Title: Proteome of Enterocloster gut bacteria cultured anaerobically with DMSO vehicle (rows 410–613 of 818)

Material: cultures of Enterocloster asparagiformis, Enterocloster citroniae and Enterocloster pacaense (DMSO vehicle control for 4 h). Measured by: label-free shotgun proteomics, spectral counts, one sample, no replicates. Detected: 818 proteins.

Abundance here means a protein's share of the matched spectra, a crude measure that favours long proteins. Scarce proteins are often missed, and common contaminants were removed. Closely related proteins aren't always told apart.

gene_name	protein_id	description	abundance (ppm)
ABID13_000408	A0AA41K483	DUF3798 domain-containing protein	500
cysK	A0ABV1D1Q1	Cysteine synthase	500
WMQ36_20215	A0ABV1DA91	BTAD domain-containing putative transcriptional regulator	500
WMQ36_23555	A0ABV1DC34	DUF1667 domain-containing protein	500
WMQ36_30410	A0ABV1DJE9	GTPase	500
WMQ36_28305	A0ABV1DER8	Oxaloacetate decarboxylase subunit alpha	500
rnfG	A0A3E2VF48	Ion-translocating oxidoreductase complex subunit G	500
xdhB	A0A3E2VNQ5	Xanthine dehydrogenase FAD-binding subunit	500
WMQ36_27555	A0ABV1DEB4	PEP/pyruvate-binding domain-containing protein	500
WMQ36_26965	A0ABV1DDZ5	Cold shock domain-containing protein	500
ABID13_001870	A0AA41FLL7	Extracellular solute-binding protein	500
WMQ36_19675	A0ABV1D9Y5	Dihydroxyacetone kinase subunit L	500
ABID13_003166	A0A3E2VJQ0	DUF1700 domain-containing protein	500
asnS	A0ABV1D672	Asparagine--tRNA ligase	500
fabH	A0A3E2V902	Beta-ketoacyl-[acyl-carrier-protein] synthase III	500
clpX	A0A3E2V8F4	ATP-dependent Clp protease ATP-binding subunit ClpX	500
ABID13_002187	A0A3E2V3V0	ATPase	500
WMQ36_09705	A0ABV1D4A7	Bifunctional UDP-sugar hydrolase/5'-nucleotidase	500
WMQ36_20345	A0ABV1DDU5	Hydratase	500
ABID13_003008	A0ABV2FZ93	Xanthine dehydrogenase molybdenum-binding subunit	500
ABID13_005172	A0ABV2G5D9	DNA topoisomerase (ATP-hydrolyzing)	500
ABID13_002688	A0AA41FLN2	Zinc-ribbon domain-containing protein	500
ABID13_001025	A0ABV2FTS0	Methionine synthase	500
ABID13_000655	A0ABV2FSM9	Stage 0 sporulation protein A homolog	500
ligA	A0ABV2FRV4	DNA ligase	500
WMQ36_29865	A0ABV1DFN7	ABC transporter ATP-binding protein	500
WMQ36_01960	A0ABV1D015	Oleate hydratase	500
dnaJ	A0ABV1DDB1	Chaperone protein DnaJ	500
ABID13_003269	A0A3E2VBQ1	Phenylacetate-coenzyme A ligase	500
ABID13_004900	A0ABV2G4P7	Xaa-Pro aminopeptidase	500
dapL	A0A3E2VQF8	LL-diaminopimelate aminotransferase	500
ABID13_003271	A0ABV2G003	Indolepyruvate oxidoreductase subunit IorA	500
WMQ36_09740	A0ABV1D4E4	NrtA/SsuA/CpmA family ABC transporter substrate-binding protein	500
gatA	A0AA41FF12	Glutamyl-tRNA(Gln) amidotransferase subunit A	500
atpF	A0A3E2VHK8	ATP synthase subunit b	430
ABID13_002739	A0ABV2FYM2	Repeat protein (TIGR02543 family)	430
argJ	A0A3E2VJ23	Arginine biosynthesis bifunctional protein ArgJ	430
ABID13_003440	A0A3E2VQ89	Formiminotetrahydrofolate cyclodeaminase	430
ddl	A0A3E2VSB9	D-alanine--D-alanine ligase	430
ABID13_005685	A0A3E2VFT0	Probable transcriptional regulatory protein ABID13_005685	430
ABID13_001653	A0A3E2VE87	Reactive intermediate/imine deaminase	430
WMQ36_06590	A0ABV1D3T4	Aldo/keto reductase	430
rpmD	A0ABV1DAJ1	Large ribosomal subunit protein uL30	430
secE	A0A3E2V158	Protein translocase subunit SecE	430
GPL26_18565	A0A3E2VHK6	SH3 domain-containing protein	430
xdh	A0A3E2VCS1	Selenium-dependent xanthine dehydrogenase	430
WMQ36_09615	A0ABV1D484	Sugar ABC transporter substrate-binding protein	430
GPL26_09230	A0AA41FE22	DUF541 domain-containing protein	430
mgsA	A0A3E2VE57	Methylglyoxal synthase	430
ABID13_001356	A0A3E2VH82	Cytidylate kinase	430
WMQ36_18895	A0ABV1D9H9	DUF1846 domain-containing protein	430
fabD	A0AA41FJ03	Malonyl CoA-acyl carrier protein transacylase	430
pfkA	A0A3E2V8X8	ATP-dependent 6-phosphofructokinase	430
WMQ36_28745	A0ABV1DGS2	Aminotransferase	430
pyrF	A0ABV1D4L8	Orotidine 5'-phosphate decarboxylase	430
WMQ36_17170	A0ABV1DC27	TIM barrel protein	430
recA	A0AA41K6B1	Protein RecA	430
mutS	A0ABV2FV79	DNA mismatch repair protein MutS	430
ABID13_002312	A0AA41FDF1	Acetolactate synthase-1/2/3 large subunit	430
WMQ36_02000	A0ABV1D1S6	Glycerol kinase	430
WMQ36_10635	A0ABV1D623	Pyridoxal phosphate homeostasis protein	430
argH	A0ABV1DAP3	Argininosuccinate lyase	430
GPL26_04500	A0A3E2VT01	M24 family metallopeptidase	430
prfC	A0ABV1DFM4	Peptide chain release factor 3	430
rplP	A0A3E2V8F7	Large ribosomal subunit protein uL16	430
ABID13_001898	A0A3E2VDQ1	Extracellular solute-binding protein	430
WMQ36_29245	A0ABV1DFE6	Argininosuccinate lyase	430
lsrF	A0A3E2VF70	3-hydroxy-5-phosphonooxypentane-2,4-dione thiolase	430
WMQ36_14435	A0ABV1D6Z7	ABC transporter substrate-binding protein	430
WMQ36_09825	A0ABV1D4D0	YidC/Oxa1 family membrane protein insertase	430
larC	A0ABV1D5Z2	Pyridinium-3,5-bisthiocarboxylic acid mononucleotide nickel insertion protein	430
GPL26_05530	A0A3E2VT27	M18 family aminopeptidase	430
ABID13_003478	A0A3E2VPH4	(2Fe-2S) ferredoxin domain-containing protein	430
ABID13_003153	A0A3E2VKN9	Replication-associated recombination protein RarA	430
asnA	A0A3E2VJQ7	Aspartate--ammonia ligase	430
ABID13_003256	A0A3E2VJH1	Multiple sugar transport system substrate-binding protein	430
kduI	A0A3E2VIU1	4-deoxy-L-threo-5-hexosulose-uronate ketol-isomerase	430
ABID13_004957	A0A3E2VI01	UPF0237 protein ABID13_004957	430
ABID13_002593	A0A3E2VDB0	Cytidylate kinase	430
WMQ36_18500	A0ABV1DAZ9	S1-like domain-containing RNA-binding protein	430
ABID13_005341	A0ABV2G5V8	2',3'-cyclic-nucleotide 2'-phosphodiesterase (5'-nucleotidase family)	430
WMQ36_16205	A0ABV1D820	DNA topoisomerase (ATP-hydrolyzing)	430
rfbH	A0A3E2VSU0	Lipopolysaccharide biosynthesis protein RfbH	430
GPL26_19965	A0A3E2VMA6	Vanomycin resistance protein VanB	430
hisS	A0AA41K602	Histidine--tRNA ligase	430
WMQ36_25985	A0ABV1DFC8	IMP cyclohydrolase	430
WMQ36_04720	A0ABV1D1K1	V-type ATP synthase subunit E	430
ABID13_004744	A0A3E2VE98	Peptidase	430
purB	A0ABV1D9N6	Adenylosuccinate lyase	430
ileS	A0AA41FHS6	Isoleucine--tRNA ligase	430
WMQ36_18830	A0ABV1D9I4	Class I SAM-dependent methyltransferase	430
GPL26_20575	A0AA41FJG3	TIGR03960 family B12-binding radical SAM protein	430
WMQ36_29370	A0ABV1DH40	DegV family protein	430
rpe	A0ABV1DHC6	Ribulose-phosphate 3-epimerase	430
rpoD	A0A3E2VD57	RNA polymerase sigma factor SigA	430
GPL26_02150	A0A3E2VEZ0	YhcH/YjgK/YiaL family protein	430
atpE	A0A3E2VHK7	ATP synthase subunit c	430
ABID13_002829	A0A3E2VS80	Ion transporter superfamily protein YfcC	430
ABID13_000134	A0AA41FBB3	Anion transporter	430
ABID13_002673	A0ABV2FYC4	Sugar (Pentulose or hexulose) kinase	430
rpmG	A0AA41FDV8	Large ribosomal subunit protein bL33	430
ABID13_003018	A0ABV2FZB4	Uroporphyrinogen decarboxylase	430
ABID13_003293	A0ABV2G0L0	Chromosome segregation ATPase	430
WMQ36_16185	A0ABV1D9R3	Amino acid ABC transporter ATP-binding protein	350
rimO	A0ABV1DD21	Ribosomal protein uS12 methylthiotransferase RimO	350
ABID13_000178	A0ABV2FRC3	Cadherin-like beta sandwich domain-containing protein	350
ABID13_001139	A0ABV2FTZ8	6-carboxy-5,6,7,8-tetrahydropterin synthase	350
ABID13_002466	A0ABV2FXT4	V/A-type H+-transporting ATPase subunit G/H	350
ABID13_003179	A0ABV2FZS3	Phosphoesterase	350
fmt	A0ABV2G5M5	Methionyl-tRNA formyltransferase	350
GPL26_19710	A0AA41FI25	Altronate dehydratase	350
ABID13_000146	A0A3E2VFE1	Endosialidase	350
WMQ36_18880	A0ABV1DB84	Hydrolase	350
GPL26_09410	A0AA41FDG9	Sodium pump decarboxylase, gamma subunit	350
ABID13_001497	A0A3E2VJ22	Cell division septum initiation protein DivIVA	350
ABID13_002968	A0ABV2FZ62	dTDP-4-dehydrorhamnose reductase	350
ABID13_002725	A0ABV2FYI6	Molybdopterin molybdenumtransferase	350
ABID13_002138	A0ABV2FWU4	Histidine triad (HIT) family protein	350
WMQ36_28690	A0ABV1DF29	SseB family protein	350
WMQ36_19660	A0ABV1DBN4	ABC transporter ATP-binding protein	350
pyrB	A0ABV1DF15	Aspartate carbamoyltransferase	350
ABID13_001549	A0ABV2FV71	ribose-phosphate diphosphokinase	350
uxaC	A0ABV1D751	Uronate isomerase	350
ABID13_004931	A0ABV2G4R7	Glucan-binding protein	350
WMQ36_19635	A0ABV1D9Y3	L-2-amino-thiazoline-4-carboxylic acid hydrolase	350
ABID13_003089	A0A3E2VMY2	SseB family protein	350
WMQ36_18185	A0ABV1D932	Methenyltetrahydrofolate synthetase	350
WMQ36_20565	A0ABV1DAG0	LCP family protein	350
ABID13_003272	A0A3E2VBJ9	Phenylacetate-coenzyme A ligase	350
ABID13_004653	A0A3E2V5R7	DUF4366 domain-containing protein	350
fabZ	A0AA41FI98	3-hydroxyacyl-[acyl-carrier-protein] dehydratase FabZ	350
miaB	A0AA41K4K4	tRNA-2-methylthio-N(6)-dimethylallyladenosine synthase	350
GPL26_11140	A0AA41K5V5	Alcohol dehydrogenase catalytic domain-containing protein	350
aroC	A0AA41KBN9	Chorismate synthase	350
WMQ36_08485	A0ABV1D3P0	SH3 domain-containing protein	350
WMQ36_10240	A0ABV1D4P2	Aminopeptidase	350
yiaK	A0ABV1D519	3-dehydro-L-gulonate 2-dehydrogenase	350
tsaD	A0ABV1DCQ6	tRNA N6-adenosine threonylcarbamoyltransferase	350
obgE	A0AA41FFP9	GTPase Obg	350
WMQ36_28770	A0ABV1DF31	S41 family peptidase	350
WMQ36_29340	A0ABV1DHB9	Aminopeptidase	350
ABID13_001089	A0ABV2FTV5	Uncharacterized protein	350
ABID13_003525	A0ABV2G0R8	Galactose mutarotase-like enzyme	350
ABID13_004458	A0ABV2G3D1	Prophage protein	350
WMQ36_07010	A0ABV1D2X9	Sirohydrochlorin cobaltochelatase	350
WMQ36_12530	A0ABV1D7U0	NPCBM/NEW2 domain-containing protein	350
ABID13_001651	A0ABV2FVW6	Flavin reductase (DIM6/NTAB) family NADH-FMN oxidoreductase RutF/rubredoxin	350
ABID13_005214	A0AA41FHD1	Diguanylate cyclase (GGDEF)-like protein	350
ftsY	A0A3E2VH32	Signal recognition particle receptor FtsY	350
ABID13_003992	A0A3E2VK25	Cyclase	350
ldh	A0A3E2VRU5	L-lactate dehydrogenase	350
rnfB	A0A3E2VF21	Ion-translocating oxidoreductase complex subunit B	350
WMQ36_10465	A0ABV1D4U2	Collagen-like protein	350
WMQ36_01275	A0ABV1CZM5	4Fe-4S dicluster domain-containing protein	350
GPL26_10055	A0AA41K5Q1	Extracellular solute-binding protein	350
ABID13_000766	A0AA41K5N3	Transcriptional regulator	350
ABID13_001626	A0AA41FJA2	Fructuronate reductase	350
WMQ36_22575	A0ABV1DF02	Glutamine--tRNA ligase	350
WMQ36_23935	A0ABV1DCB1	MBL fold metallo-hydrolase	350
GPL26_23830	A0A3E2VCE9	Efflux RND transporter periplasmic adaptor subunit	350
ABID13_003270	A0A3E2VBB1	Indolepyruvate ferredoxin oxidoreductase beta subunit	350
ABID13_005376	A0A3E2VGD2	Aspartate carbamoyltransferase regulatory subunit	350
ABID13_001046	A0A3E2VL86	ATP-dependent RNA helicase CshA	350
GPL26_02530	A0AA41FB92	Substrate-binding domain-containing protein	350
GPL26_05160	A0AA41FCS7	Cell shape-determining protein	350
ABID13_002199	A0AA41FE56	Stage 0 sporulation protein A homolog	350
ABID13_003905	A0AA41FF34	DnaD domain protein	350
uxuA	A0AA41FCP2	Mannonate dehydratase	350
ABID13_000107	A0AA41FB95	DUF4317 family protein	350
ABID13_002908	A0A3E2VRY3	D-glycero-alpha-D-manno-heptose-7-phosphate kinase	350
rnfD	A0A3E2VF79	Ion-translocating oxidoreductase complex subunit D	280
hisC	A0ABV1DFH5	Histidinol-phosphate aminotransferase	280
WMQ36_12205	A0ABV1D5R8	Polyprenyl synthetase family protein	280
ABID13_003348	A0A3E2V5J7	Ribose 5-phosphate isomerase RpiB	280
ABID13_002315	A0A3E2V8F9	Cytidylate kinase	280
ABID13_003706	A0A3E2V982	Uroporphyrinogen decarboxylase	280
ABID13_003274	A0A3E2VB62	CBS domain-containing protein	280
thyA	A0A3E2VQN5	Thymidylate synthase	280
ABID13_000046	A0A3E2VFM4	4-methyl-5(B-hydroxyethyl)-thiazole monophosphate biosynthesis	280
ABID13_004964	A0A3E2VGQ6	Transcriptional regulator	280
ABID13_004017	A0ABV2G265	CTP:phosphocholine cytidylyltransferase-like protein/thiamine kinase-like enzyme	280
ABID13_002872	A0A3E2VS18	Peptidyl-prolyl cis-trans isomerase	280
ABID13_001881	A0A3E2VDS7	NADH peroxidase	280
WMQ36_27400	A0ABV1DE99	Uroporphyrinogen decarboxylase	280
WMQ36_23140	A0ABV1DDN5	ABC transporter substrate-binding protein	280
WMQ36_20200	A0ABV1DBZ4	Transporter substrate-binding domain-containing protein	280
rpmI	A0A3E2V740	Large ribosomal subunit protein bL35	280
purE	A0AA41FBS1	N5-carboxyaminoimidazole ribonucleotide mutase	280
GPL26_25975	A0AA41K9H2	UPF0340 protein GPL26_25975	280
WMQ36_23285	A0ABV1DDQ2	UPF0237 protein WMQ36_23285	280
ABID13_002600	A0A3E2VDD9	DegV family EDD domain-containing protein	280
ABID13_002891	A0A3E2VS04	Uncharacterized protein	280
murC	A0AA41FE25	UDP-N-acetylmuramate--L-alanine ligase	280
malQ	A0ABV1D4Z7	4-alpha-glucanotransferase	280
WMQ36_22560	A0ABV1DBL4	YtxH domain-containing protein	280
ABID13_000767	A0ABV2FT07	Selenium metabolism protein SsnA	280
ABID13_000227	A0ABV2FRF7	DUF4190 domain-containing protein	280
pepF	A0ABV1DES1	Oligopeptidase F	280
GPL26_14455	A0AA41FGP6	NAD-binding protein	280
argB	A0A3E2VJ25	Acetylglutamate kinase	280
ABID13_005025	A0A3E2VJE4	4Fe-4S dicluster domain-containing protein	280
ABID13_002802	A0A3E2VK97	Biotin carboxyl carrier protein	280
ABID13_003794	A0A3E2VPU4	Aminotransferase class V-fold PLP-dependent enzyme	280
ABID13_000234	A0AA41FAQ1	GatB/YqeY domain-containing protein	280